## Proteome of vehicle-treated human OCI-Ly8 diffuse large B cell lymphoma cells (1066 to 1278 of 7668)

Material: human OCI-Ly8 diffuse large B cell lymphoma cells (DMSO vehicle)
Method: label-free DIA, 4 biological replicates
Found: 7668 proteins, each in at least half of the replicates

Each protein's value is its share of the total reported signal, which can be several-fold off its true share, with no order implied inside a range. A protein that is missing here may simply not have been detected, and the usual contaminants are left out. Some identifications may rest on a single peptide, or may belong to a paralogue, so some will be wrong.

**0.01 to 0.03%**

| gene | protein name |
| --- | --- |
| AARS2 | Alanine--tRNA ligase, mitochondrial |
| ABCB7 | Iron-sulfur clusters transporter ABCB7, mitochondrial |
| ACD | Adrenocortical dysplasia protein homolog |
| ACIN1 | Apoptotic chromatin condensation inducer in the nucleus |
| ACO2 | Aconitate hydratase, mitochondrial |
| ACTL6A | Actin-like protein 6A |
| ADH5 | Alcohol dehydrogenase class-3 |
| ADI1 | Acireductone dioxygenase |
| ADK | Adenosine kinase |
| ADRM1 | Proteasomal ubiquitin receptor ADRM1 |
| ADSL | Adenylosuccinate lyase |
| ADSS2 | Adenylosuccinate synthetase isozyme 2 |
| AIP | AH receptor-interacting protein |
| AKR1A1 | Aldo-keto reductase family 1 member A1 |
| ALDH16A1 | Aldehyde dehydrogenase family 16 member A1 |
| ALDH5A1 | Succinate-semialdehyde dehydrogenase, mitochondrial |
| ALDH9A1 | 4-trimethylaminobutyraldehyde dehydrogenase |
| ANKRD17/ANKHD1 | Ankyrin repeat domain-containing protein 17 |
| ANP32E | Acidic leucine-rich nuclear phosphoprotein 32 family member E |
| AP1G1 | AP-1 complex subunit gamma-1 |
| ARHGAP1 | Rho GTPase-activating protein 1 |
| ARL3 | ADP-ribosylation factor-like protein 3 |
| ARL6IP1 | ADP-ribosylation factor-like protein 6-interacting protein 1 |
| ARL6IP5 | PRA1 family protein 3 |
| ATAD3A | ATPase family AAA domain-containing protein 3A |
| ATP4A | Potassium-transporting ATPase alpha chain 1 |
| ATP5MJ | ATP synthase F(0) complex subunit j, mitochondrial |
| ATP6V1E1 | V-type proton ATPase subunit E 1 |
| BAG5 | BAG family molecular chaperone regulator 5 |
| BANF1 | Barrier-to-autointegration factor |
| BCCIP | BRCA2 and CDKN1A-interacting protein |
| BOLA2 | BolA-like protein 2 |
| BRI3BP | BRI3-binding protein |
| C1QBP | Complement component 1 Q subcomponent-binding protein, mitochondrial |
| CARS2 | Probable cysteine--tRNA ligase, mitochondrial |
| CAT | Catalase |
| CBFB | Core-binding factor subunit beta |
| CCDC124 | Coiled-coil domain-containing protein 124 |
| CD79B | B-cell antigen receptor complex-associated protein beta chain |
| CEP170 | Centrosomal protein of 170 kDa |
| CEP43 | Centrosomal protein 43 |
| CHCHD2/CHCHD2P9 | Coiled-coil-helix-coiled-coil-helix domain-containing protein 2 |
| CHMP1A | Charged multivesicular body protein 1a |
| CHMP2A | Charged multivesicular body protein 2a |
| CLINT1 | Clathrin interactor 1 |
| CMPK1 | UMP-CMP kinase |
| COPA | Coatomer subunit alpha |
| COX5B | Cytochrome c oxidase subunit 5B, mitochondrial |
| CPSF1 | Cleavage and polyadenylation specificity factor subunit 1 |
| CSNK2A2 | Casein kinase II subunit alpha' |
| CTNNBL1 | Beta-catenin-like protein 1 |
| CYB5R3 | NADH-cytochrome b5 reductase 3 |
| CYFIP2 | Cytoplasmic FMR1-interacting protein 2 |
| DBNL | Drebrin-like protein |
| DDX39B | Spliceosome RNA helicase DDX39B |
| DHCR24 | Delta(24)-sterol reductase |
| DIMT1 | Dimethyladenosine transferase |
| DNAJC7 | DnaJ homolog subfamily C member 7 |
| DNPH1 | 5-hydroxymethyl-dUMP N-hydrolase |
| DRG1 | Developmentally-regulated GTP-binding protein 1 |
| ECE1 | Endothelin-converting enzyme 1 |
| ECHS1 | Enoyl-CoA hydratase, mitochondrial |
| EIF2A | Eukaryotic translation initiation factor 2A |
| EIF3J | Eukaryotic translation initiation factor 3 subunit J |
| EIF3K | Eukaryotic translation initiation factor 3 subunit K |
| ELF1 | ETS-related transcription factor Elf-1 |
| ELMO1 | Engulfment and cell motility protein 1 |
| FADS2 | Acyl-CoA 6-desaturase |
| FDFT1 | Squalene synthase |
| GALK1 | Galactokinase |
| GATD3 | Glutamine amidotransferase-like class 1 domain-containing protein 3, mitochondrial |
| GCLC | Glutamate--cysteine ligase catalytic subunit |
| GGA1 | ADP-ribosylation factor-binding protein GGA1 |
| GNE | Bifunctional UDP-N-acetylglucosamine 2-epimerase/N-acetylmannosamine kinase |
| GORASP2 | Golgi reassembly-stacking protein 2 |
| GSTK1 | Glutathione S-transferase kappa 1 |
| GTPBP4 | GTP-binding protein 4 |
| HARS1 | Histidine--tRNA ligase, cytoplasmic |
| HAT1 | Histone acetyltransferase type B catalytic subunit |
| HCFC1 | Host cell factor 1 |
| HDAC2 | Histone deacetylase 2 |
| HEATR3 | HEAT repeat-containing protein 3 |
| HMGN5 | High mobility group nucleosome-binding domain-containing protein 5 |
| HNRNPCL3/HNRNPCL1/HNRNPCL4 | Heterogeneous nuclear ribonucleoprotein C-like 3 |
| HSD17B4 | Peroxisomal multifunctional enzyme type 2 |
| HTATIP2 | Protein HTATIP2 |
| IDH3A | Isocitrate dehydrogenase [NAD] subunit alpha, mitochondrial |
| IDI1 | Isopentenyl-diphosphate Delta-isomerase 1 |
| IFIT5 | Interferon-induced protein with tetratricopeptide repeats 5 |
| INPP5D | Phosphatidylinositol 3,4,5-trisphosphate 5-phosphatase 1 |
| JAGN1 | Protein jagunal homolog 1 |
| KIF5B/KIF5A | Kinesin-1 heavy chain |
| LAPTM5 | Lysosomal-associated transmembrane protein 5 |
| LMAN1 | Protein ERGIC-53 |
| MAP1LC3B2/MAP1LC3B | Microtubule-associated protein 1 light chain 3 beta 2 |
| MAP2K1 | Dual specificity mitogen-activated protein kinase kinase 1 |
| MAPK1 | Mitogen-activated protein kinase 1 |
| MAPKAPK3 | MAP kinase-activated protein kinase 3 |
| MAPRE2 | Microtubule-associated protein RP/EB family member 2 |
| MAX | Protein max |
| MBNL1/MBNL3 | Muscleblind-like protein 1 |
| MOB3A/MOB3B | MOB kinase activator 3A |
| MRPS26 | Small ribosomal subunit protein mS26 |
| MRPS28 | Small ribosomal subunit protein bS1m |
| NCKAP1L | Nck-associated protein 1-like |
| NCOA5 | Nuclear receptor coactivator 5 |
| NDUFS7 | NADH dehydrogenase [ubiquinone] iron-sulfur protein 7, mitochondrial |
| NEDD8 | Ubiquitin-like protein NEDD8 |
| NELFA | Negative elongation factor A |
| NIP7 | 60S ribosome subunit biogenesis protein NIP7 homolog |
| NME2P1 | Putative nucleoside diphosphate kinase |
| NSG1 | Neuronal vesicle trafficking-associated protein 1 |
| NSUN2 | RNA cytosine C(5)-methyltransferase NSUN2 |
| NUP107 | Nuclear pore complex protein Nup107 |
| NUP62 | Nuclear pore glycoprotein p62 |
| OSTF1 | Osteoclast-stimulating factor 1 |
| PAFAH1B3 | Platelet-activating factor acetylhydrolase IB subunit alpha1 |
| PDCD4 | Programmed cell death protein 4 |
| PFDN2 | Prefoldin subunit 2 |
| PIN1 | Peptidyl-prolyl cis-trans isomerase NIMA-interacting 1 |
| PITPNA | Phosphatidylinositol transfer protein alpha isoform |
| PITPNB | Phosphatidylinositol transfer protein beta isoform |
| PLCB3 | 1-phosphatidylinositol 4,5-bisphosphate phosphodiesterase beta-3 |
| PLCG1 | 1-phosphatidylinositol 4,5-bisphosphate phosphodiesterase gamma-1 |
| PLCG2 | 1-phosphatidylinositol 4,5-bisphosphate phosphodiesterase gamma-2 |
| PMPCB | Mitochondrial-processing peptidase subunit beta |
| POLR2H | DNA-directed RNA polymerases I, II, and III subunit RPABC3 |
| PPAT | Amidophosphoribosyltransferase |
| PPIH | Peptidyl-prolyl cis-trans isomerase H |
| PPIL1 | Peptidyl-prolyl cis-trans isomerase-like 1 |
| PPP1CB | Serine/threonine-protein phosphatase PP1-beta catalytic subunit |
| PPP1CC | Serine/threonine-protein phosphatase PP1-gamma catalytic subunit |
| PPP1R14B | Protein phosphatase 1 regulatory subunit 14B |
| PQBP1 | Polyglutamine-binding protein 1 |
| PRKACA/PRKACB | cAMP-dependent protein kinase catalytic subunit alpha |
| PRPF31 | U4/U6 small nuclear ribonucleoprotein Prp31 |
| PRPF4 | U4/U6 small nuclear ribonucleoprotein Prp4 |
| PRPF40A | Pre-mRNA-processing factor 40 homolog A |
| PRPF6 | Pre-mRNA-processing factor 6 |
| PRPSAP2/PRPSAP1 | Phosphoribosyl pyrophosphate synthase-associated protein 2 |
| PRRC2C/PRRC2A/PRRC2B | Protein PRRC2C |
| PSMD14 | 26S proteasome non-ATPase regulatory subunit 14 |
| PSMD9 | 26S proteasome non-ATPase regulatory subunit 9 |
| RAB2A | Ras-related protein Rab-2A |
| RAB35 | Ras-related protein Rab-35 |
| RAB6A | Ras-related protein Rab-6A |
| RALA | Ras-related protein Ral-A |
| RANBP2 | E3 SUMO-protein ligase RanBP2 |
| RB1 | Retinoblastoma-associated protein |
| RBM25 | RNA-binding protein 25 |
| RBM3 | RNA-binding protein 3 |
| RCC1L | RCC1-like G exchanging factor-like protein |
| REEP5 | Receptor expression-enhancing protein 5 |
| REXO2 | Oligoribonuclease, mitochondrial |
| RFC2 | Replication factor C subunit 2 |
| RMC1 | Regulator of MON1-CCZ1 complex |
| RNASEH2A | Ribonuclease H2 subunit A |
| RPF1 | Ribosome production factor 1 |
| RPL36AL | Ribosomal protein eL42-like |
| RPL7L1 | Ribosomal protein uL30-like |
| RRP12 | RRP12-like protein |
| RRP1B | Ribosomal RNA processing protein 1 homolog B |
| RRS1 | Ribosome biogenesis regulatory protein homolog |
| RSU1 | Ras suppressor protein 1 |
| RTN4 | Reticulon-4 |
| SART3 | Spliceosome associated factor 3, U4/U6 recycling protein |
| SH3BGRL | Adapter SH3BGRL |
| SLC7A1 | High affinity cationic amino acid transporter 1 |
| SLU7 | Pre-mRNA-splicing factor SLU7 |
| SMC3 | Structural maintenance of chromosomes protein 3 |
| SMS | Spermine synthase |
| SNX2 | Sorting nexin-2 |
| SOD2 | Superoxide dismutase [Mn], mitochondrial |
| SPCS3 | Signal peptidase complex subunit 3 |
| SRI | Sorcin |
| SRP19 | Signal recognition particle 19 kDa protein |
| SRP72 | Signal recognition particle subunit SRP72 |
| STAU1/STAU2 | Double-stranded RNA-binding protein Staufen homolog 1 |
| STK10 | Serine/threonine-protein kinase 10 |
| STOML2 | Stomatin-like protein 2, mitochondrial |
| STUB1 | E3 ubiquitin-protein ligase CHIP |
| STX7 | Syntaxin-7 |
| SUCLA2 | Succinate--CoA ligase [ADP-forming] subunit beta, mitochondrial |
| SUCLG2 | Succinate--CoA ligase [GDP-forming] subunit beta, mitochondrial |
| SYNJ2BP | Synaptojanin-2-binding protein |
| TBCB | Tubulin-folding cofactor B |
| TFAM | Transcription factor A, mitochondrial |
| TFG | Protein TFG |
| THUMPD1 | THUMP domain-containing protein 1 |
| THYN1 | Thymocyte nuclear protein 1 |
| TIAL1/TIA1 | Nucleolysin TIAR |
| TIPRL | TIP41-like protein |
| TMX2 | Thioredoxin-related transmembrane protein 2 |
| TOP2B/TOP2A | DNA topoisomerase 2-beta |
| TPD52L2 | Tumor protein D54 |
| TRMT10C | tRNA methyltransferase 10 homolog C |
| TRMT112 | Multifunctional methyltransferase subunit TRM112-like protein |
| TSPAN3 | Tetraspanin-3 |
| TUBGCP4 | Gamma-tubulin complex component 4 |
| U2SURP | U2 snRNP-associated SURP motif-containing protein |
| UBE2S | Ubiquitin-conjugating enzyme E2 S |
| UBE2V1 | Ubiquitin-conjugating enzyme E2 variant 1 |
| UBXN1 | UBX domain-containing protein 1 |
| USO1 | General vesicular transport factor p115 |
| UTP18 | U3 small nucleolar RNA-associated protein 18 homolog |
| VAPB | Vesicle-associated membrane protein-associated protein B/C |
| WBP11 | WW domain-binding protein 11 |
| WDR43 | WD repeat-containing protein 43 |
| XPNPEP1 | Xaa-Pro aminopeptidase 1 |
| XRN2 | 5'-3' exoribonuclease 2 |
| YTHDC1 | YTH domain-containing protein 1 |
| YTHDF2/YTHDF3/YTHDF1 | YTH domain-containing family protein 2 |
| YY1 | Transcriptional repressor protein YY1 |